Title: Mus musculus Syf2, Pre-mRNA-splicing factor SYF2

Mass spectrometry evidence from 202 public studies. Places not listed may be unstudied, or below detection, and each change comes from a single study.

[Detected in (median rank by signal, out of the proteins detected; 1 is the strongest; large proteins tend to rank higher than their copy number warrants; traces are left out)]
blood myeloid cells  #1300 of 6000 (1 study)
MII oocytes  #1700 of 5200 (2 studies, 1600 to 1700)
Th17 cells  #1900 of 6000 (1 study)
B cells  #1900 of 6000 (3 studies, 1800 to 4700)
thymus  #2200 of 7800 (3 studies, 2200 to 3900)
femur  #2100 of 6200 (1 study)
induced regulatory T cells  #1700 of 3800 (1 study)
naive CD4+ T cells  #1800 of 4200 (2 studies, 1000 to 2500)
hepatoma cells  #2500 of 8600 (1 study)
spleen B cells  #2200 of 5900 (2 studies, 2100 to 2200)
T cells  #2200 of 6100 (3 studies, 1500 to 2800)
pluripotent stem cells  #2400 of 7000 (1 study)
late 1-cell embryo  #2200 of 5200 (2 studies)
bone marrow monocytes  #1900 of 4100 (1 study)
abscess interface (Mus musculus with Staphylococcus aureus)  #1400 of 2200 (1 study)
CD8+ T cells  #2500 of 6700 (12 studies, middle half 1700 to 3300)
activated CD4+ T cells  #2100 of 4800 (1 study)
immortalized bone marrow-derived macrophages  #2300 of 5700 (2 studies, 1100 to 3600)
spleen  #2900 of 8200 (6 studies, 1200 to 4300)
CD4+ T cells  #2700 of 7100 (7 studies, 1500 to 4200)
CGR8 cells  #2500 of 6000 (1 study)
activated B cells  #2900 of 7800 (2 studies, 2100 to 3700)
pelvis  #2600 of 6100 (1 study)
Neuro-2a cells  #2800 of 7200 (2 studies, 1800 to 3800)
naive CD8+ T cells  #2300 of 4700 (2 studies, 1500 to 3000)
pancreatic epithelial cells  #2400 of 5400 (1 study)
splenic red pulp macrophages  #2700 of 6400 (1 study)
bone marrow pro/pre-B cells  #2200 of 4200 (1 study)
neuroblastoma tumor  #3100 of 8200 (2 studies, 2300 to 3800)
blood progenitor cells  #3100 of 8300 (1 study)
primary myoblasts  #2600 of 6000 (1 study)
preCFU-E bone marrow progenitors  #2300 of 4400 (1 study)
morula  #2300 of 4300 (2 studies, 1700 to 2900)
blastocyst  #2500 of 5200 (2 studies, 1900 to 3100)
peritoneal macrophages  #2900 of 6800 (1 study)
forearm bone  #2800 of 6400 (1 study)
peritoneal mast cells  #2400 of 4700 (1 study)
microglia  #2900 of 6700 (4 studies, 1900 to 3400)
pancreatic cancer cells  #3000 of 7100 (1 study)
spermatogonia  #3100 of 7300 (1 study)
mIMCD-3 cells  #2500 of 4700 (1 study)
spermatocytes  #3000 of 7000 (1 study)
small cell lung cancer cells  #2800 of 5700 (1 study)
Ba/F3 cells  #2700 of 5300 (2 studies, 2600 to 2800)
cytotoxic T cells  #3000 of 6600 (5 studies, 2900 to 3900)
bone marrow inflammatory monocytes  #3000 of 6700 (1 study)
Pfa1 cells  #2400 of 4100 (1 study)
preMegE bone marrow progenitors  #2500 of 4200 (1 study)
hepatocytes  #2800 of 5300 (2 studies, 1800 to 3800)
Hoxb8 progenitor cells  #2700 of 4800 (1 study)
embryonic stem cells  #2800 of 5100 (18 studies, middle half 2200 to 3300)
peritoneal exudate cells  #2700 of 4700 (1 study)
hematopoietic progenitor cells  #3200 of 6600 (1 study)
natural killer cells  #2800 of 4600 (1 study)
J774A.1 cells  #3100 of 5900 (1 study)
round spermatids  #3200 of 6100 (2 studies, 3100 to 3200)
spinal cord stem cell cultures  #3600 of 7700 (1 study)
liver-recruited macrophages  #2800 of 4600 (1 study)
IMG microglial cells  #3700 of 7700 (2 studies, 2800 to 4600)
glomerulus  #3400 of 6300 (3 studies, 2200 to 3500)
Th2 cells  #3600 of 7200 (2 studies, 3300 to 4000)
lung fibroblasts  #3600 of 7100 (1 study)
lung tumor  #2900 of 4400 (1 study)
bone marrow neutrophils  #2800 of 4200 (1 study)
podocytes  #3700 of 7400 (1 study)
lymph node T cells  #3700 of 7000 (1 study)
ML-1 cells  #3700 of 7000 (1 study)
BMA3.1A7 cells  #3300 of 5500 (1 study)
retina  #3500 of 6100 (3 studies, 1900 to 3700)
calvaria  #3000 of 4600 (1 study)
retinal progenitor cells  #3100 of 4700 (1 study)
intestinal epithelial cells  #3800 of 7300 (1 study)
pancreatic islets  #4100 of 8500 (2 studies, 3600 to 4600)
kidney medullary cells  #2900 of 4200 (1 study)
testis  #4100 of 8400 (3 studies, 3800 to 5900)
intestine  #4000 of 7800 (2 studies, 3500 to 4500)
RAW264.7 cells  #3600 of 6200 (1 study)
brown adipose tissue  #3800 of 7000 (2 studies, 3300 to 4300)
NIH-3T3 cells  #3800 of 6800 (3 studies, 3100 to 3800)
AML cells  #3400 of 5600 (1 study)
posterior presomitic mesoderm  #3900 of 7400 (1 study)
heart  #3500 of 5700 (2 studies, 2500 to 4500)
marginal zone B cells  #3200 of 4900 (1 study)
splenic marginal zone B cells  #3200 of 4900 (1 study)
BV-2 cells  #3700 of 6200 (3 studies, 3600 to 3900)
C2C12 cells  #4000 of 7200 (1 study)
γδT17 cells  #3600 of 6100 (1 study)
visceral adipose tissue  #3700 of 6300 (2 studies, 2700 to 4800)
colon epithelium (Mus musculus with Citrobacter rodentium)  #3700 of 6300 (1 study)
glomeruli  #4600 of 9700 (1 study)
embryo head  #4000 of 7400 (1 study)
kidney glomerulus  #4400 of 8800 (1 study)
aorta  #3300 of 4800 (1 study)
ovary  #4200 of 7900 (1 study)
somites  #4200 of 7500 (1 study)
anterior presomitic mesoderm  #4200 of 7500 (1 study)
skeletal muscle  #4200 of 7500 (2 studies, 4000 to 4500)
subcutaneous adipose tissue  #3900 of 6200 (2 studies, 2600 to 5100)
gastruloids  #3500 of 5000 (1 study)
lung  #4400 of 7900 (7 studies, 1000 to 6300)
embryonic fibroblasts  #4000 of 6500 (8 studies, middle half 3700 to 4200)
pancreatic cancer organoids  #3600 of 5100 (1 study)
fibroblasts  #4500 of 7900 (1 study)
cardiac outflow tract  #4000 of 6200 (1 study)
cerebellum  #4000 of 6300 (2 studies, 3600 to 4500)
muscle stem cells  #4200 of 6900 (1 study)
cultured microglia  #4300 of 7000 (1 study)
epididymal white adipose tissue  #4200 of 6700 (2 studies, 4000 to 4500)
mast cells  #4200 of 6600 (1 study)
brain endothelial cells  #4100 of 6400 (2 studies, 3700 to 4500)
B16-F10 cells  #4500 of 7400 (1 study)
liver  #4500 of 7200 (16 studies, middle half 3000 to 4800)
tenocytes  #4200 of 6200 (1 study)
bone marrow-derived macrophages  #4300 of 6500 (3 studies, 3700 to 4700)
colon epithelial cells  #4600 of 7300 (2 studies)
colon  #5300 of 9400 (2 studies, 4600 to 6000)
kidney  #4600 of 6800 (3 studies, 2500 to 6700)
hippocampus  #5400 of 8400 (1 study)
brain  #6200 of 11000 (1 study)
pancreas  #5500 of 7900 (1 study)
MIN6 cells  #5800 of 8300 (1 study)

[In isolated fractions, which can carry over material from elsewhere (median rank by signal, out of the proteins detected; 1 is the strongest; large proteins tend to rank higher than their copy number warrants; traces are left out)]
pluripotent stem cells, chromatin  #820 of 5600 (1 study)
bone marrow neutrophils, neutrophil extracellular traps (Mus musculus with SFTS virus)  #760 of 4200 (1 study)
RAW264.7 cells, phagosomes  #650 of 2800 (1 study)
embryonic stem cells, nucleus  #1100 of 6700 (1 study)
C2C12 cells, nucleus  #1200 of 5800 (1 study)
embryonic stem cells, chromatin  #1400 of 6100 (2 studies, 870 to 1900)
kidney, nuclear extract  #2000 of 7200 (1 study)

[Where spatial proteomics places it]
nucleus, non-chromatin  E14TG2a cells

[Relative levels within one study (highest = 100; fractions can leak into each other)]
MII oocytes 100, late 1-cell embryo 65, late 2-cell embryo 25
MII oocytes 100, late 1-cell embryo 61, blastocyst 51, morula 49, down to late 2-cell embryo 25
microglia 100, BV-2 cells 24, cultured microglia 15
cerebellum 100, hippocampus 61, cerebral cortex 34

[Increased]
CRM12 C. rodentium-attached cells (6 dpi) vs uninfected — EpCAM+ colonic epithelial cells sorted from distal colon of C57BL/6 mice — 1.3-fold (n=3)
Lonp1 siRNA knockdown vs non-targeting siRNA, both in Clpp knockout cells — immortalized mouse embryonic fibroblasts — quantified only in CLPP KO + LONP1 KD (n=3)
serum/LIF steady state vs 2iL ground state — mouse E14Tg2a embryonic stem cells — 2.7-fold (n=3)
epiblast-like stem cells (72 h) vs 2iL ground state — mouse E14Tg2a embryonic stem cells — 3.1-fold (n=3)
2iL to serum/LIF for 1 day vs 2iL — mouse E14Tg2a embryonic stem cells — 2.1-fold (n=3)
2iL to serum/LIF for 3 days vs 2iL — mouse E14Tg2a embryonic stem cells — 2.2-fold (n=3)
48 h vs 0 h — mouse embryonic stem cell-derived gastruloids — 1.6-fold (n=3)
LPS (6 h) vs untreated, in MARCKS knockout cells — immortalized mouse macrophages with CRISPR MARCKS knockout — 37-fold (n=3)
LPS (24 h) vs untreated, in MARCKS knockout cells — immortalized mouse macrophages with CRISPR MARCKS knockout — 29-fold (n=3)
wild-type Citrobacter rodentium infection vs uninfected — intestinal epithelial cells isolated from the colon of mice — 1.7-fold (n=2)

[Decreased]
TLR9 ligand added vs none, in wild-type B cells stimulated with anti-IgM and anti-CD40 — splenic CD23+ B cells from mice, purified and stimulated in vitro — 1.4-fold (n=4)
TLR9 ligand added vs none, in Rock1 knockout B cells stimulated with anti-IgM and anti-CD40 — splenic CD23+ B cells from mice, purified and stimulated in vitro — 1.5-fold (n=4)
FOXO inhibitor vs none, both under mTOR inhibitor for 5 days — single pre-implantation mouse embryos — 1.5-fold (n=4)
CD3/CD28 activation for 48 h vs non-stimulated, empty vector — primary CD4+ T cells from mice transduced with an empty vector — 1.5-fold (n=4)
cycloheximide (9 h) vs untreated (9 h) — cultured early preimplantation embryos of mice — 2.5-fold (n=2)
200 nM halofuginone (5 h) vs untreated, in eIF2α S/S cells — mouse embryonic fibroblasts with wild-type eIF2α (S/S) — 1.3-fold (n=2)
200 nM halofuginone (5 h) vs untreated, in eIF2α A/A cells — mouse embryonic fibroblasts with non-phosphorylatable eIF2α (S51A, A/A) — 1.4-fold (n=2)
day 4 neutrophils vs day 0 progenitors, control cells — neutrophils differentiated from mouse Hoxb8 cells for 4 days vs mouse Hoxb8 cell-derived progenitors, before differentiation — 2.2-fold (n=3)
Mycobacterium tuberculosis infection (MOI 5, 24 h) vs uninfected — J774.2 mouse macrophage cells — 1.5-fold (n=3)
4 weeks vs 1 week of age — kidney of C57BL/6J mice — 1.6-fold (n=10)
late 2-cell embryo vs late 1-cell embryo — mouse oocytes and preimplantation embryos — 2.5-fold (n=3)
24 h 2D culture of primary hepatocytes vs whole liver — primary hepatocytes isolated from liver of adult male C57BL/6NTac mice and 2D-cultured vs liver of adult male C57BL/6NTac mice — 1.9-fold (n=8)
IFN-γ activation vs resting — phagosomes isolated from RAW264.7 mouse macrophages — 3.2-fold (n=3)

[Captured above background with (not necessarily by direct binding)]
EU-labelled vs no-EU control, 6 h of NANOG degradation — EU-RNA click-chemistry pull-downs from mouse embryonic stem cells — quantified only in EU 6 h (n=3)
EED pull-down from wild-type vs Eed knockout cells — anti-EED pull-downs from mouse trophoblast stem cells — 2.2-fold (n=3)

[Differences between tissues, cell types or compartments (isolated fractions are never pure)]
nucleus vs whole cell input — mouse neural stem cells — 1.8-fold higher (n=4)
nucleus vs cytosol — mouse neural stem cells — 1.7-fold higher (n=4)
thymus vs spleen — Mus musculus — 1.6-fold higher (n=3)